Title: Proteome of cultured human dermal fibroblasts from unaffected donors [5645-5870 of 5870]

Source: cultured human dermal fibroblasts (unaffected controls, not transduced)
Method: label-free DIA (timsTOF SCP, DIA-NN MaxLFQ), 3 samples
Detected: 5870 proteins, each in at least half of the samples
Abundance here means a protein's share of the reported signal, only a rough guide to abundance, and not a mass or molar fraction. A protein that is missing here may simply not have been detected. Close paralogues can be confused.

5645. Hepatocyte growth factor receptor (MET) [P08581]: 5.7 ppm
5646. Three-prime repair exonuclease 1 (TREX1) [Q9NSU2]: 5.7 ppm
5647. Protein arginine N-methyltransferase 9 (PRMT9) [Q6P2P2]: 5.7 ppm
5648. Leucine-zipper-like transcriptional regulator 1 (LZTR1) [Q8N653]: 5.7 ppm
5649. Myc-associated zinc finger protein (MAZ) [P56270]: 5.7 ppm
5650. Breakpoint cluster region protein (BCR) [P11274]: 5.7 ppm
5651. Alpha-mannosidase 2x (MAN2A2) [P49641]: 5.6 ppm
5652. Inositol polyphosphate 4-phosphatase type II (INPP4B) [O15327]: 5.6 ppm
5653. Alpha-1-syntrophin (SNTA1) [Q13424]: 5.6 ppm
5654. Phosphatidylinositol 3,4,5-trisphosphate-dependent Rac exchanger 2 protein (PREX2) [Q70Z35]: 5.6 ppm
5655. Paired amphipathic helix protein Sin3b (SIN3B) [O75182]: 5.6 ppm
5656. GTPase Era, mitochondrial (ERAL1) [O75616]: 5.6 ppm
5657. Histone-lysine N-methyltransferase EHMT2 (EHMT2) [Q96KQ7]: 5.6 ppm
5658. Lysophospholipid acyltransferase 5 (LPCAT3) [Q6P1A2]: 5.6 ppm
5659. Endonuclease/exonuclease/phosphatase family domain-containing protein 1 (EEPD1) [Q7L9B9]: 5.6 ppm
5660. NADH dehydrogenase (ubiquinone) complex I, assembly factor 6 (NDUFAF6) [Q330K2]: 5.6 ppm
5661. Target of rapamycin complex subunit LST8 (MLST8) [Q9BVC4]: 5.5 ppm
5662. Transcription initiation factor IIB (GTF2B) [Q00403]: 5.5 ppm
5663. Coiled-coil domain-containing protein 92 (CCDC92) [Q53HC0]: 5.5 ppm
5664. Cytoplasmic dynein 2 heavy chain 1 (DYNC2H1) [Q8NCM8]: 5.5 ppm
5665. WW domain-containing oxidoreductase (WWOX) [Q9NZC7]: 5.5 ppm
5666. ATP-binding cassette sub-family C member 9 (ABCC9) [O60706]: 5.5 ppm
5667. Death-associated protein kinase 2 (DAPK2) [Q9UIK4]: 5.5 ppm
5668. DNA excision repair protein ERCC-6-like (ERCC6L) [Q2NKX8]: 5.5 ppm
5669. Interleukin-10 receptor subunit beta (IL10RB) [Q08334]: 5.5 ppm
5670. ADAMTS-like protein 4 (ADAMTSL4) [Q6UY14]: 5.5 ppm
5671. Transmembrane protein 128 (TMEM128) [Q5BJH2]: 5.5 ppm
5672. DNA ligase 1 (LIG1) [P18858]: 5.5 ppm
5673. Syntaxin-binding protein 6 (STXBP6) [Q8NFX7]: 5.4 ppm
5674. Dedicator of cytokinesis protein 4 (DOCK4) [Q8N1I0]: 5.4 ppm
5675. DDB1- and CUL4-associated factor 10 (DCAF10) [Q5QP82]: 5.4 ppm
5676. Protein-associating with the carboxyl-terminal domain of ezrin (SCYL3) [Q8IZE3]: 5.4 ppm
5677. Probable ATP-dependent RNA helicase DDX59 (DDX59) [Q5T1V6]: 5.4 ppm
5678. Mediator of RNA polymerase II transcription subunit 23 (MED23) [Q9ULK4]: 5.4 ppm
5679. Calcium uniporter regulatory subunit MCUb, mitochondrial (MCUB) [Q9NWR8]: 5.4 ppm
5680. Transport and Golgi organization protein 6 homolog (TANGO6) [Q9C0B7]: 5.3 ppm
5681. Putative GTP-binding protein 6 (GTPBP6) [O43824]: 5.3 ppm
5682. Anillin (ANLN) [Q9NQW6]: 5.3 ppm
5683. Pleckstrin homology domain-containing family M member 1 (PLEKHM1) [Q9Y4G2]: 5.3 ppm
5684. G patch domain-containing protein 11 (GPATCH11) [Q8N954]: 5.3 ppm
5685. Epimerase family protein SDR39U1 (SDR39U1) [Q9NRG7]: 5.3 ppm
5686. Cdc42 effector protein 4 (CDC42EP4) [Q9H3Q1]: 5.3 ppm
5687. Ubiquitin-like protein 7 (UBL7) [Q96S82]: 5.3 ppm
5688. Prostaglandin G/H synthase 2 (PTGS2) [P35354]: 5.3 ppm
5689. Probable ATP-dependent RNA helicase DDX28 (DDX28) [Q9NUL7]: 5.3 ppm
5690. Integrator complex assembly factor BRAT1 (BRAT1) [Q6PJG6]: 5.2 ppm
5691. Pentatricopeptide repeat-containing protein 1, mitochondrial (PTCD1) [O75127]: 5.2 ppm
5692. Serine/threonine-protein kinase D2 (PRKD2) [Q9BZL6]: 5.2 ppm
5693. Formin-like protein 1 (FMNL1) [O95466]: 5.2 ppm
5694. Endoribonuclease Dicer (DICER1) [Q9UPY3]: 5.2 ppm
5695. Integrator complex subunit 8 (INTS8) [Q75QN2]: 5.2 ppm
5696. Large ribosomal subunit protein bL17m (MRPL17) [Q9NRX2]: 5.2 ppm
5697. Coiled-coil domain-containing protein R3HCC1L (R3HCC1L) [Q7Z5L2]: 5.2 ppm
5698. 1-phosphatidylinositol 3-phosphate 5-kinase (PIKFYVE) [Q9Y2I7]: 5.2 ppm
5699. E3 ubiquitin-protein ligase UHRF1 (UHRF1) [Q96T88]: 5.2 ppm
5700. Chondroitin sulfate synthase 1 (CHSY1) [Q86X52]: 5.2 ppm
5701. Cytoplasmic phosphatidylinositol transfer protein 1 (PITPNC1) [Q9UKF7]: 5.2 ppm
5702. Peptidyl-prolyl cis-trans isomerase FKBP5 (FKBP5) [Q13451]: 5.2 ppm
5703. Zinc finger protein 629 (ZNF629) [Q9UEG4]: 5.1 ppm
5704. UPF0235 protein C15orf40 (C15orf40) [Q8WUR7]: 5.1 ppm
5705. Zinc fingers and homeoboxes protein 1 (ZHX1) [Q9UKY1]: 5.1 ppm
5706. Colorectal mutant cancer protein (MCC) [P23508]: 5.1 ppm
5707. Pachytene checkpoint protein 2 homolog (TRIP13) [Q15645]: 5.1 ppm
5708. Kelch-like protein 7 (KLHL7) [Q8IXQ5]: 5.1 ppm
5709. Aftiphilin (AFTPH) [Q6ULP2]: 5.1 ppm
5710. Zinc finger X-chromosomal protein (ZFX) [P17010]: 5.1 ppm
5711. von Willebrand factor A domain-containing protein 5A (VWA5A) [O00534]: 5.1 ppm
5712. Serine/threonine-protein kinase 16 (STK16) [O75716]: 5.1 ppm
5713. Trimethyllysine dioxygenase, mitochondrial (TMLHE) [Q9NVH6]: 5.1 ppm
5714. CDK5 regulatory subunit-associated protein 2 (CDK5RAP2) [Q96SN8]: 5 ppm
5715. Homeobox protein Hox-C10 (HOXC10) [Q9NYD6]: 5 ppm
5716. TRPM8 channel-associated factor 2 (TCAF2) [A6NFQ2]: 5 ppm
5717. Transcription termination factor 2 (TTF2) [Q9UNY4]: 5 ppm
5718. Asparaginyl-tRNA synthetase (NARS2) [Q96I59]: 5 ppm
5719. Proteasomal ATPase-associated factor 1 (PAAF1) [Q9BRP4]: 5 ppm
5720. DNA-directed RNA polymerase III subunit RPC4 (POLR3D) [P05423]: 5 ppm
5721. Influenza virus NS1A-binding protein (IVNS1ABP) [Q9Y6Y0]: 5 ppm
5722. DCN1-like protein 3 (DCUN1D3) [Q8IWE4]: 5 ppm
5723. Metallothionein-1E (MT1E) [P04732]: 5 ppm
5724. Glutathione S-transferase theta-2 (GSTT2/GSTT2B) [P0CG29]: 4.9 ppm
5725. Cytochrome c oxidase subunit 7A2-like, mitochondrial (COX7A2L) [O14548]: 4.9 ppm
5726. Mitochondrial potassium channel (CCDC51) [Q96ER9]: 4.9 ppm
5727. Protein OSCP1 (OSCP1) [Q8WVF1]: 4.9 ppm
5728. Unconventional myosin-XIX (MYO19) [Q96H55]: 4.9 ppm
5729. GATOR1 complex protein DEPDC5 (DEPDC5) [O75140]: 4.8 ppm
5730. Nucleoside diphosphate kinase homolog 7 (NME7) [Q9Y5B8]: 4.8 ppm
5731. Bridge-like lipid transfer protein family member 3A (BLTP3A) [Q6BDS2]: 4.8 ppm
5732. Constitutive coactivator of peroxisome proliferator-activated receptor gamma (FAM120B) [Q96EK7]: 4.8 ppm
5733. Keratin, type II cytoskeletal 80 (KRT80) [Q6KB66]: 4.8 ppm
5734. Leucine-rich repeat and calponin homology domain-containing protein 2 (LRCH2) [Q5VUJ6]: 4.7 ppm
5735. Complement factor B (CFB) [P00751]: 4.7 ppm
5736. Zinc finger and BTB domain-containing protein 11 (ZBTB11) [O95625]: 4.7 ppm
5737. Sorbin and SH3 domain-containing protein 1 (SORBS1) [Q9BX66]: 4.7 ppm
5738. DNA topoisomerase 2-alpha (TOP2A) [P11388]: 4.7 ppm
5739. Inactive carboxypeptidase-like protein X2 (CPXM2) [Q8N436]: 4.6 ppm
5740. MAP kinase-activating death domain protein (MADD) [Q8WXG6]: 4.6 ppm
5741. Plexin-B1 (PLXNB1) [O43157]: 4.6 ppm
5742. Gem-associated protein 4 (GEMIN4) [P57678]: 4.6 ppm
5743. Transcription termination factor 3, mitochondrial (MTERF3) [Q96E29]: 4.6 ppm
5744. Adenylyltransferase and sulfurtransferase MOCS3 (MOCS3) [O95396]: 4.5 ppm
5745. E3 SUMO-protein ligase ZNF451 (ZNF451) [Q9Y4E5]: 4.5 ppm
5746. Baculoviral IAP repeat-containing protein 2 (BIRC2) [Q13490]: 4.5 ppm
5747. Protein O-mannosyl-transferase 1 (POMT1) [Q9Y6A1]: 4.5 ppm
5748. Protein phosphatase EYA3 (EYA3) [Q99504]: 4.5 ppm
5749. Annexin A3 (ANXA3) [P12429]: 4.5 ppm
5750. Glomulin (GLMN) [Q92990]: 4.5 ppm
5751. Kinetochore protein NDC80 homolog (NDC80) [O14777]: 4.5 ppm
5752. Pleckstrin homology domain-containing family F member 2 (PLEKHF2) [Q9H8W4]: 4.5 ppm
5753. STING ER exit protein (STEEP1) [Q9H5V9]: 4.5 ppm
5754. Sulfite oxidase, mitochondrial (SUOX) [P51687]: 4.4 ppm
5755. Ubiquitin-conjugating enzyme E2 B (UBE2B) [P63146]: 4.4 ppm
5756. Transcription elongation factor A protein 3 (TCEA3) [O75764]: 4.4 ppm
5757. F-box/SPRY domain-containing protein 1 (FBXO45) [P0C2W1]: 4.4 ppm
5758. Son of sevenless homolog 1 (SOS1) [Q07889]: 4.4 ppm
5759. TELO2-interacting protein 1 homolog (TTI1) [O43156]: 4.4 ppm
5760. Angiopoietin-related protein 4 (ANGPTL4) [Q9BY76]: 4.4 ppm
5761. CLK4-associating serine/arginine rich protein (CLASRP) [Q8N2M8]: 4.4 ppm
5762. Alpha-1,6-mannosylglycoprotein 6-beta-N-acetylglucosaminyltransferase A (MGAT5) [Q09328]: 4.4 ppm
5763. ATP-dependent RNA helicase DDX51 (DDX51) [Q8N8A6]: 4.4 ppm
5764. Atypical kinase COQ8B, mitochondrial (COQ8B) [Q96D53]: 4.4 ppm
5765. DNA replication complex GINS protein PSF2 (GINS2) [Q9Y248]: 4.4 ppm
5766. Platelet-derived growth factor D (PDGFD) [Q9GZP0]: 4.4 ppm
5767. FGGY carbohydrate kinase domain-containing protein (FGGY) [Q96C11]: 4.3 ppm
5768. Pantothenate kinase 2, mitochondrial (PANK2) [Q9BZ23]: 4.3 ppm
5769. Transmembrane protein 200A (TMEM200A) [Q86VY9]: 4.3 ppm
5770. Peroxisomal trans-2-enoyl-CoA reductase (PECR) [Q9BY49]: 4.3 ppm
5771. Probable phospholipid-transporting ATPase IIB (ATP9B) [O43861]: 4.3 ppm
5772. Abscission/NoCut checkpoint regulator (ZFYVE19) [Q96K21]: 4.3 ppm
5773. Deoxyhypusine synthase (DHPS) [P49366]: 4.2 ppm
5774. Septin-12 (SEPTIN12) [Q8IYM1]: 4.2 ppm
5775. Deoxyguanosine kinase, mitochondrial (DGUOK) [Q16854]: 4.2 ppm
5776. Neurogenic locus notch homolog protein 3 (NOTCH3) [Q9UM47]: 4.2 ppm
5777. TELO2-interacting protein 2 (TTI2) [Q6NXR4]: 4.2 ppm
5778. ER membrane protein complex subunit 9 (EMC9) [Q9Y3B6]: 4.2 ppm
5779. Pecanex-like protein 3 (PCNX3) [Q9H6A9]: 4.1 ppm
5780. Bax inhibitor 1 (TMBIM6) [P55061]: 4.1 ppm
5781. Serine/threonine-protein kinase D3 (PRKD3) [O94806]: 4.1 ppm
5782. Queuine tRNA-ribosyltransferase catalytic subunit 1 (QTRT1) [Q9BXR0]: 4.1 ppm
5783. Protein regulator of cytokinesis 1 (PRC1) [O43663]: 4.1 ppm
5784. LIM domain kinase 1 (LIMK1) [P53667]: 4.1 ppm
5785. Muskelin (MKLN1) [Q9UL63]: 4.1 ppm
5786. Gasdermin-D (GSDMD) [P57764]: 4 ppm
5787. Sarcoplasmic/endoplasmic reticulum calcium ATPase 3 (ATP2A3) [Q93084]: 4 ppm
5788. Calcium/calmodulin-dependent protein kinase type 1 (CAMK1) [Q14012]: 4 ppm
5789. Zinc finger and BTB domain-containing protein 38 (ZBTB38) [Q8NAP3]: 4 ppm
5790. Programmed cell death protein 2-like (PDCD2L) [Q9BRP1]: 4 ppm
5791. 2-5A-dependent ribonuclease (RNASEL) [Q05823]: 4 ppm
5792. Repulsive guidance molecule B (RGMB) [Q6NW40]: 4 ppm
5793. AN1-type zinc finger protein 6 (ZFAND6) [Q6FIF0]: 3.9 ppm
5794. DNA-directed RNA polymerase III subunit RPC6 (POLR3F) [Q9H1D9]: 3.9 ppm
5795. Tetratricopeptide repeat protein 14 (TTC14) [Q96N46]: 3.9 ppm
5796. Microspherule protein 1 (MCRS1) [Q96EZ8]: 3.9 ppm
5797. Cysteine protease ATG4C (ATG4C) [Q96DT6]: 3.9 ppm
5798. KAT8 regulatory NSL complex subunit 1 (KANSL1) [Q7Z3B3]: 3.9 ppm
5799. Myeloid-associated differentiation marker (MYADM) [Q96S97]: 3.9 ppm
5800. Histone-lysine N-methyltransferase NSD2 (NSD2) [O96028]: 3.8 ppm
5801. 1-phosphatidylinositol 4,5-bisphosphate phosphodiesterase beta-1 (PLCB1) [Q9NQ66]: 3.8 ppm
5802. Ras GTPase-activating protein 4B (RASA4B/RASA4) [C9J798]: 3.8 ppm
5803. Serine protease FAM111A (FAM111A) [Q96PZ2]: 3.8 ppm
5804. WD repeat and FYVE domain-containing protein 3 (WDFY3) [Q8IZQ1]: 3.8 ppm
5805. Probable ATP-dependent RNA helicase DHX34 (DHX34) [Q14147]: 3.8 ppm
5806. DNA-directed RNA polymerase, mitochondrial (POLRMT) [O00411]: 3.7 ppm
5807. Tyrosyl-DNA phosphodiesterase 1 (TDP1) [Q9NUW8]: 3.7 ppm
5808. Leucine-rich repeat-containing G-protein coupled receptor 5 (LGR5) [O75473]: 3.7 ppm
5809. F-box/LRR-repeat protein 18 (FBXL18) [Q96ME1]: 3.7 ppm
5810. TERF1-interacting nuclear factor 2 (TINF2) [Q9BSI4]: 3.7 ppm
5811. NAD(P)H oxidoreductase RTN4IP1, mitochondrial (RTN4IP1) [Q8WWV3]: 3.7 ppm
5812. Protein adenylyltransferase SelO, mitochondrial (SELENOO) [Q9BVL4]: 3.6 ppm
5813. Meiosis regulator and mRNA stability factor 1 (MARF1) [Q9Y4F3]: 3.5 ppm
5814. Dynactin subunit 6 (DCTN6) [O00399]: 3.5 ppm
5815. Oxysterol-binding protein-related protein 2 (OSBPL2) [Q9H1P3]: 3.5 ppm
5816. Bromodomain-containing protein 2 (BRD2) [P25440]: 3.5 ppm
5817. Keratin, type I cytoskeletal 16 (KRT16) [P08779]: 3.5 ppm
5818. WW domain-binding protein 4 (WBP4) [O75554]: 3.4 ppm
5819. Transforming growth factor beta activator LRRC32 (LRRC32) [Q14392]: 3.4 ppm
5820. Keratin, type I cytoskeletal 17 (KRT17) [Q04695]: 3.4 ppm
5821. C-X-C motif chemokine 5 (CXCL5) [P42830]: 3.4 ppm
5822. Carboxypeptidase Z (CPZ) [Q66K79]: 3.4 ppm
5823. Lysine-specific demethylase 3A (KDM3A) [Q9Y4C1]: 3.4 ppm
5824. TraB domain-containing protein (TRABD) [Q9H4I3]: 3.4 ppm
5825. DNA polymerase subunit gamma-2 (POLG2) [Q9UHN1]: 3.3 ppm
5826. Transcriptional activator GLI3 (GLI3) [P10071]: 3.3 ppm
5827. Adenylosuccinate synthetase isozyme 1 (ADSS1) [Q8N142]: 3.3 ppm
5828. Retinal rod rhodopsin-sensitive cGMP 3',5'-cyclic phosphodiesterase subunit delta (PDE6D) [O43924]: 3.3 ppm
5829. Mitogen-activated protein kinase 7 (MAPK7) [Q13164]: 3.3 ppm
5830. Rap guanine nucleotide exchange factor 1 (RAPGEF1) [Q13905]: 3.2 ppm
5831. Peptide-N(4)-(N-acetyl-beta-glucosaminyl)asparagine amidase (NGLY1) [Q96IV0]: 3.1 ppm
5832. 2-oxoglutarate and iron-dependent oxygenase domain-containing protein 2 (OGFOD2) [Q6N063]: 3.1 ppm
5833. Protein zwilch homolog (ZWILCH) [Q9H900]: 3.1 ppm
5834. Volume-regulated anion channel subunit LRRC8C (LRRC8C) [Q8TDW0]: 3.1 ppm
5835. Zinc finger protein 217 (ZNF217) [O75362]: 3.1 ppm
5836. ATP-binding cassette sub-family B member 10, mitochondrial (ABCB10) [Q9NRK6]: 3.1 ppm
5837. Beta-1,4-galactosyltransferase 4 (B4GALT4) [O60513]: 3.1 ppm
5838. tRNA (guanine-N(7)-)-methyltransferase (METTL1) [Q9UBP6]: 3.1 ppm
5839. S-adenosyl-L-methionine-dependent tRNA 4-demethylwyosine synthase TYW1 (TYW1) [Q9NV66]: 3.1 ppm
5840. Inositol-3-phosphate synthase 1 (ISYNA1) [Q9NPH2]: 3 ppm
5841. Diphthine methyl ester synthase (DPH5) [Q9H2P9]: 3 ppm
5842. Putative pre-mRNA-splicing factor ATP-dependent RNA helicase DHX32 (DHX32) [Q7L7V1]: 3 ppm
5843. CUB domain-containing protein 1 (CDCP1) [Q9H5V8]: 3 ppm
5844. Carbonic anhydrase 12 (CA12) [O43570]: 3 ppm
5845. Centrosomal protein of 89 kDa (CEP89) [Q96ST8]: 2.9 ppm
5846. Lethal(3)malignant brain tumor-like protein 3 (L3MBTL3) [Q96JM7]: 2.9 ppm
5847. Long-chain-fatty-acid--CoA ligase 5 (ACSL5) [Q9ULC5]: 2.9 ppm
5848. Protein phosphatase Slingshot homolog 3 (SSH3) [Q8TE77]: 2.9 ppm
5849. PRA1 family protein 2 (PRAF2) [O60831]: 2.8 ppm
5850. Ubiquitin carboxyl-terminal hydrolase 33 (USP33) [Q8TEY7]: 2.8 ppm
5851. Oxysterol-binding protein-related protein 6 (OSBPL6) [Q9BZF3]: 2.8 ppm
5852. Cyclin-dependent kinase 1 (CDK1) [P06493]: 2.8 ppm
5853. Beta-1,4-glucuronyltransferase 1 (B4GAT1) [O43505]: 2.6 ppm
5854. Transcription factor E2-alpha (TCF3) [P15923]: 2.6 ppm
5855. PAN2-PAN3 deadenylation complex subunit PAN3 (PAN3) [Q58A45]: 2.6 ppm
5856. Cingulin-like protein 1 (CGNL1) [Q0VF96]: 2.6 ppm
5857. Ubiquitin carboxyl-terminal hydrolase 36 (USP36) [Q9P275]: 2.4 ppm
5858. Dimethyladenosine transferase 1, mitochondrial (TFB1M) [Q8WVM0]: 2.4 ppm
5859. Centrosomal protein of 135 kDa (CEP135) [Q66GS9]: 2.3 ppm
5860. Dual specificity protein phosphatase 22 (DUSP22) [Q9NRW4]: 2.3 ppm
5861. Nesprin-2 (SYNE2) [Q8WXH0]: 2.3 ppm
5862. Chromosome-associated kinesin KIF4A (KIF4A) [O95239]: 2.3 ppm
5863. Acyl-coenzyme A diphosphatase NUDT19 (NUDT19) [A8MXV4]: 2.1 ppm
5864. Kinetochore-associated protein 1 (KNTC1) [P50748]: 2.1 ppm
5865. Ankyrin repeat domain-containing protein 50 (ANKRD50) [Q9ULJ7]: 2 ppm
5866. Leucine-rich repeats and immunoglobulin-like domains protein 1 (LRIG1) [Q96JA1]: 2 ppm
5867. Condensin-2 complex subunit D3 (NCAPD3) [P42695]: 1.8 ppm
5868. Serine/threonine-protein kinase ULK1 (ULK1) [O75385]: 1.6 ppm
5869. Myocardin-related transcription factor B (MRTFB) [Q9ULH7]: 1.5 ppm
5870. Diacylglycerol kinase theta (DGKQ) [P52824]: 0.94 ppm